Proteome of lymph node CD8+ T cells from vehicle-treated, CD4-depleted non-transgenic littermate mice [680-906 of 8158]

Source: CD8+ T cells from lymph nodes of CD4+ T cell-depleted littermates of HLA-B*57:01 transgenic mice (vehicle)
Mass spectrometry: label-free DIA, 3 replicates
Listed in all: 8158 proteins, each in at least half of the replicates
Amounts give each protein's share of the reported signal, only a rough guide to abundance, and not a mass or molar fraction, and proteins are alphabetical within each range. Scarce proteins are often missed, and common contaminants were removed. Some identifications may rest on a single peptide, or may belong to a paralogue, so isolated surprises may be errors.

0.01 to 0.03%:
gene name,protein
Acsf2,"Medium-chain acyl-CoA ligase ACSF2, mitochondrial"
Aldh4a1,"Delta-1-pyrroline-5-carboxylate dehydrogenase, mitochondrial"
Apeh,Acylamino-acid-releasing enzyme
Api5,Apoptosis inhibitor 5
Arhgef6,Rho guanine nucleotide exchange factor 6
Arl8b,ADP-ribosylation factor-like protein 8B
Ass1,Argininosuccinate synthase
Atxn2l,Ataxin-2-like protein
Bclaf1,Bcl-2-associated transcription factor 1
Capns1,Calpain small subunit 1
Caprin1,Caprin-1
Cd5,T-cell surface glycoprotein CD5
Cma1,Chymase
Coro1c,Coronin-1C
Coro7,Coronin-7
Cpne1,Copine-1
Crlf3,Cytokine receptor-like factor 3
Ctsd,Cathepsin D
Cyfip2,Cytoplasmic FMR1-interacting protein 2
Ddx1,ATP-dependent RNA helicase DDX1
Ddx47,Probable ATP-dependent RNA helicase DDX47
Dgkb,Diacylglycerol kinase beta
Dock10,Dedicator of cytokinesis protein 10
Dync1h1,Cytoplasmic dynein 1 heavy chain 1
Eif1,Eukaryotic translation initiation factor 1
Eif3c,Eukaryotic translation initiation factor 3 subunit C
Eif3l,Eukaryotic translation initiation factor 3 subunit L
Eif4a2,Eukaryotic initiation factor 4A-II
Fip1l1,Pre-mRNA 3'-end-processing factor FIP1
Frg1,Protein FRG1
G6pdx,Glucose-6-phosphate 1-dehydrogenase X
Galk2,N-acetylgalactosamine kinase
Gars1,Glycine--tRNA ligase
Gimap1,GTPase IMAP family member 1
Gimap9,GTPase IMAP family member 9
Glyr1,Cytokine-like nuclear factor N-PAC
Gpx1,Glutathione peroxidase 1
Grap2,GRB2-related adaptor protein 2
Gtpbp4,GTP-binding protein 4
Hars1,"Histidine--tRNA ligase, cytoplasmic"
Hdac1,Histone deacetylase 1
Hnrnph2,Heterogeneous nuclear ribonucleoprotein H2
Hnrnpul1,Heterogeneous nuclear ribonucleoprotein U-like protein 1
Idh2,"Isocitrate dehydrogenase [NADP], mitochondrial"
Idh3g,"Isocitrate dehydrogenase [NAD] subunit gamma 1, mitochondrial"
Ilf3,Interleukin enhancer-binding factor 3
Itgal,Integrin alpha-L
Ivd,"Isovaleryl-CoA dehydrogenase, mitochondrial"
Kti12,Protein KTI12 homolog
Lman2,Vesicular integral-membrane protein VIP36
Lmna,Prelamin-A/C
Matr3,Matrin-3
Mcm6,DNA replication licensing factor MCM6
Mcm7,DNA replication licensing factor MCM7
Mdp1,Magnesium-dependent phosphatase 1
Mpdu1,Mannose-P-dolichol utilization defect 1 protein
Mvp,Major vault protein
Nans,N-acetylneuraminate-9-phosphate synthase
Ndufa5,NADH dehydrogenase [ubiquinone] 1 alpha subcomplex subunit 5
Ndufa8,NADH dehydrogenase [ubiquinone] 1 alpha subcomplex subunit 8
Ndufb7,NADH dehydrogenase [ubiquinone] 1 beta subcomplex subunit 7
Ndufs1,"NADH-ubiquinone oxidoreductase 75 kDa subunit, mitochondrial"
Ndufs5,NADH dehydrogenase [ubiquinone] iron-sulfur protein 5
Nipsnap3b,Protein NipSnap homolog 3B
Nsun2,RNA cytosine C(5)-methyltransferase NSUN2
Otub1,Ubiquitin thioesterase OTUB1
Parp3,Protein mono-ADP-ribosyltransferase PARP3
Pcna,Proliferating cell nuclear antigen
Pfdn2,Prefoldin subunit 2
Pgd,"6-phosphogluconate dehydrogenase, decarboxylating"
Pgrmc1,Membrane-associated progesterone receptor component 1
Pitpna,Phosphatidylinositol transfer protein alpha isoform
Plec,Plectin
Pml,Protein PML
Ppa2,"Inorganic pyrophosphatase 2, mitochondrial"
Ppp1cb,Serine/threonine-protein phosphatase PP1-beta catalytic subunit
Ppp1r7,Protein phosphatase 1 regulatory subunit 7
Ppp3ca,Protein phosphatase 3 catalytic subunit alpha
Preb,Guanine nucleotide-exchange factor SEC12
Prkaa1,5'-AMP-activated protein kinase catalytic subunit alpha-1
Psmc5,26S proteasome regulatory subunit 8
Psmd1,26S proteasome non-ATPase regulatory subunit 1
Psmd13,26S proteasome non-ATPase regulatory subunit 13
Psmd2,26S proteasome non-ATPase regulatory subunit 2
Psmd3,26S proteasome non-ATPase regulatory subunit 3
Pspc1,Paraspeckle component 1
Ptpn1,Tyrosine-protein phosphatase non-receptor type 1
Pycr2,Pyrroline-5-carboxylate reductase 2
Pygb,"Glycogen phosphorylase, brain form"
Q6PIU9,Uncharacterized protein FLJ45252 homolog
Rab2b,Ras-related protein Rab-2B
Rab6a,Ras-related protein Rab-6A
Rab8b,Ras-related protein Rab-8B
Rangap1,Ran GTPase-activating protein 1
Rbm14,RNA-binding protein 14
Rnh1,Ribonuclease inhibitor
Rpl26,Large ribosomal subunit protein uL24
Rps11,Small ribosomal subunit protein uS17
Sart3,"Spliceosome associated factor 3, U4/U6 recycling protein"
Scaf8,SR-related and CTD-associated factor 8
Scp2,Sterol carrier protein 2
Sdhd,"Succinate dehydrogenase [ubiquinone] cytochrome b small subunit, mitochondrial"
Sephs1,"Selenide, water dikinase 1"
Sf3a1,Splicing factor 3A subunit 1
Slc25a4,ADP/ATP translocase 1
Smarcc2,SWI/SNF complex subunit SMARCC2
Smc1a,Structural maintenance of chromosomes protein 1A
Snx3,Sorting nexin-3
Spn,Leukosialin
Srp9,Signal recognition particle 9 kDa protein
Srrm2,Serine/arginine repetitive matrix protein 2
Stat3,Signal transducer and activator of transcription 3
Stk24,Serine/threonine-protein kinase 24
Strn,Striatin
Stt3a,Dolichyl-diphosphooligosaccharide--protein glycosyltransferase subunit STT3A
Tcf7,Transcription factor 7
Themis,Protein THEMIS
Timm13,Mitochondrial import inner membrane translocase subunit Tim13
Timm9,Mitochondrial import inner membrane translocase subunit Tim9
Tmed5,Transmembrane emp24 domain-containing protein 5
Tmem14c,Transmembrane protein 14C
Tmod3,Tropomodulin-3
Top1,DNA topoisomerase 1
Uba2,SUMO-activating enzyme subunit 2
Ube2m,NEDD8-conjugating enzyme Ubc12
Vdac1,Non-selective voltage-gated ion channel VDAC1
Zc3hav1,Zinc finger CCCH-type antiviral protein 1

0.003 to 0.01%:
gene name,protein
Acaa1a,"3-ketoacyl-CoA thiolase A, peroxisomal"
Acadvl,"Very long-chain specific acyl-CoA dehydrogenase, mitochondrial"
Add3,Gamma-adducin
Adsl,Adenylosuccinate lyase
Ahcyl2,Putative adenosylhomocysteinase 3
Ak3,"GTP:AMP phosphotransferase AK3, mitochondrial"
Akr1a1,Aldo-keto reductase family 1 member A1
Ap1b1,AP-1 complex subunit beta-1
Apbb1ip,Amyloid beta A4 precursor protein-binding family B member 1-interacting protein
Arcn1,Coatomer subunit delta
Arhgap25,Rho GTPase-activating protein 25
Arid1b,AT-rich interactive domain-containing protein 1B
Arrb2,Beta-arrestin-2
Babam1,BRISC and BRCA1-A complex member 1
Bax,Apoptosis regulator BAX
Bdh1,"D-beta-hydroxybutyrate dehydrogenase, mitochondrial"
Blvra,Biliverdin reductase A
Ccar2,Cell cycle and apoptosis regulator protein 2
Cd3g,T-cell surface glycoprotein CD3 gamma chain
Cndp2,Cytosolic non-specific dipeptidase
Cnp,"2',3'-cyclic-nucleotide 3'-phosphodiesterase"
Copa,Coatomer subunit alpha
Ctsa,Lysosomal protective protein
Ctss,Cathepsin S
Ddt,D-dopachrome decarboxylase
Ddx39a,ATP-dependent RNA helicase DDX39A
Ddx3x,ATP-dependent RNA helicase DDX3X
Dffa,DNA fragmentation factor subunit alpha
Ehd3,EH domain-containing protein 3
Eif2s1,Eukaryotic translation initiation factor 2 subunit 1
Ephx1,Epoxide hydrolase 1
Exosc8,Exosome complex component RRP43
Farsa,Phenylalanine--tRNA ligase alpha subunit
Fasn,Fatty acid synthase
Fkbp4,Peptidyl-prolyl cis-trans isomerase FKBP4
G3bp1,Ras GTPase-activating protein-binding protein 1
Gspt1,Eukaryotic peptide chain release factor GTP-binding subunit ERF3A
Hcls1,Hematopoietic lineage cell-specific protein
Hsd17b10,3-hydroxyacyl-CoA dehydrogenase type-2
Ikbkb,Inhibitor of nuclear factor kappa-B kinase subunit beta
Impa1,Inositol monophosphatase 1
Inpp5d,"Phosphatidylinositol 3,4,5-trisphosphate 5-phosphatase 1"
Ipo5,Importin-5
Kcnab2,Voltage-gated potassium channel subunit beta-2
Lap3,Cytosol aminopeptidase
Lonp1,"Lon protease homolog, mitochondrial"
Mcm4,DNA replication licensing factor MCM4
Mical1,[F-actin]-monooxygenase MICAL1
Mogs,Mannosyl-oligosaccharide glucosidase
Mtdh,Protein LYRIC
Ndufa7,NADH dehydrogenase [ubiquinone] 1 alpha subcomplex subunit 7
Ndufa9,"NADH dehydrogenase [ubiquinone] 1 alpha subcomplex subunit 9, mitochondrial"
Ndufb6,NADH dehydrogenase [ubiquinone] 1 beta subcomplex subunit 6
Nenf,Neudesin
Nipsnap1,Protein NipSnap homolog 1
Nutf2,Nuclear transport factor 2
Ostc,Oligosaccharyltransferase complex subunit OSTC
Pdap1,28 kDa heat- and acid-stable phosphoprotein
Pdcd5,Programmed cell death protein 5
Pfas,Phosphoribosylformylglycinamidine synthase
Pls3,Plastin-3
Pnkp,Bifunctional polynucleotide phosphatase/kinase
Ppid,Peptidyl-prolyl cis-trans isomerase D
Ppp6c,Serine/threonine-protein phosphatase 6 catalytic subunit
Prpf3,U4/U6 small nuclear ribonucleoprotein Prp3
Psip1,PC4 and SFRS1-interacting protein
Psmd14,26S proteasome non-ATPase regulatory subunit 14
Psmd5,26S proteasome non-ATPase regulatory subunit 5
Ptpn18,Tyrosine-protein phosphatase non-receptor type 18
Pura,Transcriptional activator protein Pur-alpha
Pym1,Partner of Y14 and mago
Qdpr,Dihydropteridine reductase
Rab18,Ras-related protein Rab-18
Rab21,Ras-related protein Rab-21
Rabif,Guanine nucleotide exchange factor MSS4
Rars1,"Arginine--tRNA ligase, cytoplasmic"
Rassf2,Ras association domain-containing protein 2
Rbm10,RNA-binding protein 10
Rnf114,E3 ubiquitin-protein ligase RNF114
Rnmt,mRNA cap guanine-N(7) methyltransferase
Rpa2,Replication protein A 32 kDa subunit
Sh3bgrl,Adapter Sh3bgrl
Slfn1,Schlafen family member 1
Snrpb2,U2 small nuclear ribonucleoprotein B''
Srrt,Serrate RNA effector molecule homolog
Ssr4,Translocon-associated protein subunit delta
Stk10,Serine/threonine-protein kinase 10
Stmn1,Stathmin
Tcof1,Treacle protein
Tfam,"Transcription factor A, mitochondrial"
Tmx3,Protein disulfide-isomerase TMX3
Tnfaip8l2,Tumor necrosis factor alpha-induced protein 8-like protein 2
Tnpo1,Transportin-1
Tpr,Nucleoprotein TPR
Tpt1,Translationally-controlled tumor protein
Ttc38,Tetratricopeptide repeat protein 38
Uggt1,UDP-glucose:glycoprotein glucosyltransferase 1
Vma21,Vacuolar ATPase assembly integral membrane protein Vma21
Vrk1,Serine/threonine-protein kinase VRK1
Xpo1,Exportin-1